Homo sapiens PRKAA2 5'-AMP-activated protein kinase catalytic subunit alpha-2

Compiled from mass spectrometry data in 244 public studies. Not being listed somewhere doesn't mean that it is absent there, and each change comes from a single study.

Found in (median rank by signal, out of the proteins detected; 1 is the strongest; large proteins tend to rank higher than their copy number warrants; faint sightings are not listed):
- type 2 skeletal muscle fibers [#560 of 1900 (1 study)]
- left ventricle [#980 of 5000 (5 studies, 800 to 1000)]
- right atrium [#1000 of 5200 (2 studies, 880 to 1100)]
- left atrium [#1000 of 5300 (1 study)]
- soleus muscle [#1000 of 4700 (2 studies, 750 to 1300)]
- heart [#1000 of 4200 (3 studies, 640 to 1100)]
- blastocyst [#1200 of 5800 (1 study)]
- right atrial appendage [#1000 of 3900 (1 study)]
- skeletal muscle fibers [#940 of 2400 (5 studies, 740 to 1500)]
- type 1 skeletal muscle fibers [#830 of 1900 (1 study)]
- skeletal muscle [#960 of 2300 (14 studies, middle half 760 to 1000)]
- substantia nigra [#1400 of 5000 (2 studies, 700 to 2200)]
- interventricular septum [#1600 of 5400 (1 study)]
- right ventricle myocardium [#1100 of 2600 (1 study)]
- urinary bladder [#1500 of 4600 (1 study)]
- colorectal cancer organoids [#1800 of 6400 (1 study)]
- iPSC-derived macrophages [#2100 of 9100 (1 study)]
- heart left ventricle [#1300 of 3100 (5 studies, 970 to 1600)]
- myocardium [#1200 of 2800 (1 study)]
- muscle-tendon tissue [#1300 of 3000 (1 study)]
- glioma stem cells [#2100 of 7000 (1 study)]
- kidney cortex [#2000 of 6200 (1 study)]
- cardiac organoids [#1800 of 5200 (2 studies, 1600 to 2100)]
- left ventricle myocardium [#1400 of 2700 (2 studies, 1100 to 1600)]
- HFFF2 cells (Homo sapiens with Human betaherpesvirus 5) [#2200 of 6800 (1 study)]
- temporal lobe [#1700 of 3800 (1 study)]
- temporal cortex [#2000 of 4800 (2 studies, 1500 to 2500)]
- kidney tubules [#2000 of 5000 (1 study)]
- cardiac microtissues [#1600 of 2800 (1 study)]
- monocyte-derived mature dendritic cells (Homo sapiens with Human alphaherpesvirus 2) [#1800 of 3900 (1 study)]
- HFFF2 cells [#2400 of 6700 (1 study)]
- kidney [#2000 of 4500 (3 studies, 1100 to 2100)]
- anterior lens capsule [#2200 of 5500 (1 study)]
- iPSC-derived cardiomyocytes [#2500 of 6500 (3 studies, 1200 to 5800)]
- Ishikawa cells [#2600 of 6800 (1 study)]
- Panc-1 cells [#2900 of 8400 (3 studies, 2600 to 3800)]
- white matter [#2700 of 6900 (1 study)]
- prefrontal cortex [#3000 of 8500 (1 study)]
- NCI-H1568 cells [#2800 of 7200 (1 study)]
- cerebellum [#2100 of 3900 (1 study)]
- NCI-H660 cells [#3300 of 9500 (1 study)]
- kidney tubulointerstitium [#2800 of 6800 (1 study)]
- mature monocyte-derived dendritic cells [#2100 of 3800 (1 study)]
- HEK293T cells [#2700 of 6400 (24 studies, middle half 2100 to 3700)]
- iPSC-derived dopaminergic neurons [#3200 of 8800 (1 study)]
- parietal cortex [#2100 of 3700 (1 study)]
- telencephalic organoids [#2700 of 5900 (1 study)]
- ACH-3P cells [#1800 of 2600 (1 study)]
- Ewing sarcoma cells [#3000 of 7300 (1 study)]
- UPMM3 cells [#2100 of 3200 (1 study)]
- COR-L24 cells [#3300 of 8500 (1 study)]
- perirhinal cortex [#2500 of 4900 (1 study)]
- glioblastoma [#3400 of 8300 (2 studies, 2300 to 4400)]
- monocyte-derived mature dendritic cells [#2300 of 3900 (1 study)]
- cortical organoids [#2900 of 6100 (1 study)]
- Flp-In T-REx 293 cells [#3500 of 8300 (1 study)]
- iPSC-derived neurons [#3300 of 7500 (4 studies, 3200 to 5400)]
- stem cell-derived cardiomyocyte aggregates [#2400 of 4000 (1 study)]
- iPSC-derived midbrain progenitor cells [#3200 of 6700 (1 study)]
- occipital cortex [#2400 of 3800 (1 study)]
- dentate gyrus [#2800 of 4900 (1 study)]
- entorhinal cortex [#2800 of 4800 (1 study)]
- iPSC-derived cardioids [#2800 of 4600 (1 study)]
- kidney tubular epithelial cells [#4000 of 9200 (1 study)]
- CA1 region of hippocampus [#3000 of 5300 (1 study)]
- hippocampus [#3000 of 5300 (1 study)]
- Huh7 cells (Homo sapiens with Severe acute respiratory syndrome coronavirus 2) [#2700 of 4200 (1 study)]
- RCC4 cells [#3400 of 6300 (1 study)]
- occipital artery [#2800 of 4200 (1 study)]
- fibroblasts (Homo sapiens with human cytomegalovirus) [#3500 of 6600 (1 study)]
- iPSC-derived cortical neurons [#3200 of 5500 (2 studies, 2300 to 4100)]
- T-REx-293 cells [#4100 of 8900 (1 study)]
- cerebral organoids [#3800 of 7500 (3 studies, 3300 to 4600)]
- NCI-H2030 cells [#3400 of 5600 (2 studies, 2800 to 3900)]
- frontal cortex [#3300 of 5300 (2 studies, 2000 to 4500)]
- ovarian clear cell carcinoma cells [#3600 of 6100 (1 study)]
- HFFF-TERT fibroblasts (Homo sapiens with Human betaherpesvirus 5) [#4100 of 7800 (1 study)]
- OVCAR-3 cells [#4300 of 8700 (2 studies, 4300 to 4400)]
- iPSC-derived retinal pigment epithelium [#4100 of 7600 (1 study)]
- cerebral cortex [#3500 of 5500 (2 studies)]
- prostate cancer organoids [#4000 of 7100 (1 study)]
- aortic smooth muscle cells [#3400 of 5300 (1 study)]
- KCNR cells [#4400 of 8700 (1 study)]
- HEK293 cells [#4000 of 7200 (21 studies, middle half 3500 to 4400)]
- HCCLM3 cells [#3700 of 5800 (1 study)]
- Huh7 cells [#4600 of 9000 (4 studies, 3800 to 6100)]
- Mast97 cells [#4500 of 8700 (1 study)]
- HEK293 Flp-In cells [#4500 of 8400 (1 study)]
- PSN1 cells [#4600 of 8900 (1 study)]
- SH-SY5Y cells [#4500 of 8100 (8 studies, middle half 4200 to 4800)]
- GP2d cells [#4100 of 6700 (1 study)]
- HT-29 cells [#4600 of 8600 (2 studies, 4400 to 4900)]
- iPSC-derived midbrain dopaminergic neurons [#4100 of 6800 (2 studies, 3800 to 4400)]
- MFM223 and MDA-MB-231 cells [#4200 of 6900 (1 study)]
- neurons [#3900 of 5800 (1 study)]
- HAP1 cells [#4300 of 7100 (3 studies, 3600 to 4400)]
- exocrine pancreas [#4200 of 6700 (1 study)]
- Flp-In 293 cells [#4500 of 7700 (1 study)]
- ARPE-19 cells [#4700 of 8300 (1 study)]
- liver [#4200 of 6500 (4 studies, 1100 to 4900)]
- hippocampal graft (Homo sapiens with Mus musculus) [#4600 of 7600 (1 study)]
- PC-3 cells [#4800 of 8300 (2 studies, 4300 to 5200)]
- double-positive cells [#4000 of 5800 (1 study)]
- D283 Med cells [#5200 of 9600 (1 study)]
- Merkel cell carcinoma xenograft tumor (Homo sapiens with Mus musculus) [#5500 of 11000 (1 study)]
- induced neurons [#4800 of 8000 (2 studies, 4100 to 5500)]
- U2OS cells [#5200 of 9300 (2 studies, 4900 to 5500)]
- midbrain organoids [#4300 of 6300 (1 study)]
- MAST109 cells [#5000 of 8700 (1 study)]
- medulloblastoma [#4700 of 7700 (2 studies, 4100 to 5400)]
- SW480 cells [#4700 of 7500 (2 studies, 3600 to 5700)]
- HepG2 cells [#5000 of 8400 (4 studies, 4400 to 5500)]
- placenta barrier model [#4600 of 7000 (1 study)]
- renal proximal tubular epithelial cells [#4800 of 7500 (1 study)]
- QBI-293 cells [#4700 of 7000 (1 study)]
- melanoma [#4800 of 7300 (1 study)]
- SW620 cells [#4600 of 6800 (1 study)]
- leukemic stem/progenitor cells [#5000 of 7800 (1 study)]
- renal proximal tubular epithelial cells (Homo sapiens with BK polyomavirus) [#4900 of 7500 (1 study)]
- A549 cells [#5200 of 8100 (5 studies, 4300 to 6200)]
- induced pluripotent stem cells [#5200 of 7900 (6 studies, 4500 to 6700)]
- embryoid bodies [#5600 of 9000 (1 study)]
- mobilized peripheral blood CD34+ cells [#5400 of 8300 (1 study)]
- medulloblastoma tumor [#5500 of 8300 (1 study)]
- embryonic stem cells [#5800 of 9300 (2 studies, 5500 to 6200)]
- HCT116 cells [#6400 of 11000 (1 study)]
- 1321N1 cells [#6400 of 11000 (1 study)]
- SK-MEL-28 cells [#7400 of 11000 (1 study)]

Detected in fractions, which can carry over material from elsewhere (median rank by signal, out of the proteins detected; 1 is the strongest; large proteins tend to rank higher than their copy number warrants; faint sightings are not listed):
- angular gyrus, sarkosyl-insoluble fraction [#2200 of 7500 (1 study)]

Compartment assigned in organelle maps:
- cytosol [HEK293 cells, iPSC-CMs]

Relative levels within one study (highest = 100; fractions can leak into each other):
- HCC1419 cells 100, T47D cells 40, BT-20 cells 36, SUM149PT cells 28, down to CAL-51 cells 13
- SUM185PE cells 100, HCC1599 cells 54, MDA-MB-453 cells 53, MDA-MB-468 cells 39, down to HCC1937 cells 22
- COG-LL-402h cells 100, PF-382 cells 72, Kasumi-2 cells 51, CCRF-CEM cells 29, down to NALL-1 cells 11
- COR-L24 cells 100, KYSE-270 cells 2, TT cells 2, SU.86.86 cells 1
- HEK293T cells 100, U2OS cells 26, RPE1 cells 26, HCT116 cells 13
- HuH-6 cells 100, PLC/PRF/5 cells 70, HLF cells 65, SNU-182 cells 62, down to PH5CH hepatocytes 34
- Huh-6 cells 100, PLC/PRF/5 cells 70, HLF cells 64, SNU-182 cells 62, down to PH5CM-LTb1 cells 18
- fractions of neural stem cells: cytosol 100, whole 84, nucleus 43

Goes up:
- 10-week cortical organoids differentiated from human induced pluripotent stem cells vs human induced pluripotent stem cells (UCLiOO017-A-1 line) | cortical organoids (IDMA medium) vs undifferentiated iPSCs | 5.2-fold (n=3)
- 10-week cortical organoids differentiated from human induced pluripotent stem cells vs human induced pluripotent stem cells (UCLiOO017-A-1 line) | cortical organoids (BrainPhys medium) vs undifferentiated iPSCs | 4.6-fold (n=3)
- human HCC827 lung adenocarcinoma cells | gefitinib-resistant HCC827/GR vs parental HCC827 | 1.7-fold (n=3)
- human embryonic stem cell-derived skeletal muscle myotubes (GENEA016 line) differentiated in culture | testosterone, follistatin and myokine cocktail combined vs untreated | 1.7-fold (n=3)
- human embryonic stem cell-derived skeletal muscle myotubes (GENEA016 line) differentiated in culture | follistatin vs untreated | 1.6-fold (n=3)
- human HT29 colorectal cancer cells | PHD2 and GSTP1 double knockout vs control | 1.5-fold (n=3)
- human IMR90 lung fibroblasts | replicative senescence vs proliferative | 1.8-fold (n=4)
- induced hepatocytes differentiated from human iPSCs in culture vs human induced pluripotent stem cells | induced hepatocytes vs iPSCs, both control | 1.5-fold (n=5)
- human hiPSC-derived Ngn2-induced neurons vs human hiPSCs | Ngn2-induced neurons (18 days) vs hiPSCs | 9.6-fold (n=2)
- H9 human embryonic stem cells differentiating into induced neurons by NGN2 induction | day 1 vs day 0 of neuronal differentiation | 1.7-fold (n=2)
- H9 human embryonic stem cells differentiating into induced neurons by NGN2 induction | day 2 vs day 0 of neuronal differentiation | 2.1-fold (n=2)
- H9 human embryonic stem cells differentiating into induced neurons by NGN2 induction | day 4 vs day 0 of neuronal differentiation | 2.6-fold (n=2)
- H9 human embryonic stem cells differentiating into induced neurons by NGN2 induction | day 6 vs day 0 of neuronal differentiation | 2.4-fold (n=2); this study has 3 more such comparisons
- human iPSC-derived cells carrying doxycycline-inducible NGN2, cultured feeder-free | day 7 of neuronal induction vs undifferentiated iPSCs | 1.9-fold (n=3)
- human iPSC-derived cells carrying doxycycline-inducible NGN2, cultured feeder-free | day 14 of neuronal induction vs undifferentiated iPSCs | 3.3-fold (n=3)
- human induced pluripotent stem cells 201B7 vs human dermal fibroblasts HDF1388 in culture | iPSC 201B7 vs parental dermal fibroblasts | quantified only in iPSC (n=3)
- human iPSC-derived cardiomyocytes | day 60 vs day 5 of maturation, wild type | 64-fold (n=3)
- human iPSC-derived cardiomyocytes | day 60 vs day 5 of maturation, cTnC D65A mutant | 14-fold (n=3)
- human KOLF2.1J iPSCs differentiated into neurons in culture | day 3 of neuronal differentiation vs undifferentiated iPSCs | 1.5-fold (n=5)
- human KOLF2.1J iPSCs differentiated into neurons in culture | day 14 of neuronal differentiation vs undifferentiated iPSCs | 2.9-fold (n=5)
- human KOLF2.1J iPSCs differentiated into neurons in culture | day 21 of neuronal differentiation vs undifferentiated iPSCs | 3.5-fold (n=5)
- human KOLF2.1J iPSCs differentiated into neurons in culture | day 28 of neuronal differentiation vs undifferentiated iPSCs | 2.7-fold (n=5)
- human Ff-I01 iPSCs differentiated into hepatocyte-like cells in 2D culture | day 4 of differentiation vs day 0 iPSCs | 1.8-fold (n=2)
- liver tissue from patients with hepatocellular carcinoma | hepatocellular carcinoma tumor vs adjacent non-tumor tissue | 2.4-fold (n=124)
- primary human myotubes differentiated in culture from skeletal muscle myoblasts in serum-free medium | IGF1 supplementation vs none, day 5 of differentiation | 3.1-fold (n=4)
- primary human myotubes differentiated in culture from skeletal muscle myoblasts in serum-free medium | IGF1 supplementation vs none, day 9 of differentiation | 1.7-fold (n=4)
- primary human myotubes differentiated in culture from skeletal muscle myoblasts in serum-free medium | day 10 vs day 1 of differentiation, without IGF1 | 2.4-fold (n=4)
- primary human myotubes differentiated in culture from skeletal muscle myoblasts in serum-free medium | day 10 vs day 1 of differentiation, with IGF1 | 28-fold (n=4)
- human PC3 prostate cancer cells vs human RWPE-1 benign prostate epithelial cells | PC3 prostate cancer cells vs benign RWPE-1 cells, both in MEM | 2.7-fold (n=3)
- human SH-SY5Y neuroblastoma cells | FT671 vs DMSO, undifferentiated | 2.5-fold (n=3)
- human SH-SY5Y neuroblastoma cells | differentiation for 10 days vs undifferentiated, wild type | 2.4-fold (n=3)
- human pluripotent stem cells differentiating into cerebral organoids | 8 days vs 0 min of differentiation | 1.6-fold (n=4)
- human WI-38 fibroblast cells | aging vs control | 2.5-fold

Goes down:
- cultured human cells | FBL knockdown vs scrambled control, 96 h | 1.3-fold (n=3)
- human induced pluripotent stem cells differentiated into keratinocytes in culture | passage 0 vs day 17 of differentiation | 2.1-fold (n=5)
- human Ff-I01 iPSCs differentiated into hepatocyte-like cells in 2D culture | day 17 of differentiation vs day 0 iPSCs | 3.6-fold (n=2)
- human MDA-MB-231 triple-negative breast cancer cells | radioresistant vs parental (radiosensitive) | 2.3-fold (n=3)
- pancreatic cells differentiated in vitro from human embryonic stem cell line HUES8 | day 59 duct-like organoids vs day 13 pancreatic progenitors | 2.6-fold (n=3)
- human SK-MEL-2 melanoma cells | CDS2 knockout vs control sgRNA | 1.9-fold (n=4)

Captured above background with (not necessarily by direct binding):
- GFP-Trap pull-downs from human HEK-293 T-REx Flp-In cells | GFP-METTL9 pull-down vs GFP alone | quantified only in GFP-METTL9 (n=3)
- streptavidin pull-downs of biotinylated proteins from human HEK293 cells expressing BioID2 fusions | nsp1-BioID2 pull-down vs BioID2-HA control pull-down | quantified only in nsp1-BioID2 (n=2)
- StrepTactin pull-downs from doxycycline-induced human HEK 293 cells overexpressing a Strep-HA-tagged bait | SLC4A4 pull-down vs GFP alone | quantified only in SLC4A4 (n=2)
- XO44 probe pull-downs from human HEK293T cells | XO44 probe pull-down vs no-probe control | 42-fold (n=2)
- streptavidin pull-downs from human RPE1 cells | XO44 probe vs DMSO without probe | quantified only in RPE1 XO44 (n=2)

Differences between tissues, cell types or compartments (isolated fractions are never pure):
- human neural stem cells | nucleus vs cytosol | 2.3-fold lower (n=4)
- Homo sapiens | type 2 vs type 1 fibres, before training | 1.5-fold higher (n=4)

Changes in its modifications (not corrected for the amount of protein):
- S377 phosphorylation (P54646): human A549 cells | HBSS starvation (1 h) vs fed DMEM | 1.9-fold lower (n=6)
- S377 phosphorylation (P54646): human A549 cells | rapamycin (1 h) vs untreated in DMEM | 2.7-fold lower (n=6)
- S377 phosphorylation (P54646): human cardiac myocytes (HCM) in culture | 10% serum (10 min) vs untreated | 1.9-fold higher (n=4)
- S377 phosphorylation (P54646): human SH-SY5Y neuroblastoma cells, serum-starved for 4 h | insulin (10 nM, 15 min) vs unstimulated | 6.1-fold higher (n=5)
- S377 phosphorylation (P54646): human SH-SY5Y neuroblastoma cells, serum-starved for 4 h | IGF-1 (10 nM, 15 min) vs unstimulated | 4.5-fold higher (n=6)
- S377 phosphorylation (P54646): human SH-SY5Y neuroblastoma cells, serum-starved for 4 h | 1Ins analog (10 nM, 15 min) vs unstimulated | 3.7-fold higher (n=6)
- S377 phosphorylation (A0A087WXX9): human pluripotent stem cells differentiating into cerebral organoids | 8 days vs 0 min of differentiation | 1.5-fold higher (n=4)
- S481 phosphorylation (A0A087WXX9): human pluripotent stem cells differentiating into cerebral organoids | 4 days vs 0 min of differentiation | 1.8-fold higher (n=4)
- S481 phosphorylation (A0A087WXX9): human pluripotent stem cells differentiating into cerebral organoids | 8 days vs 0 min of differentiation | 2.1-fold higher (n=4)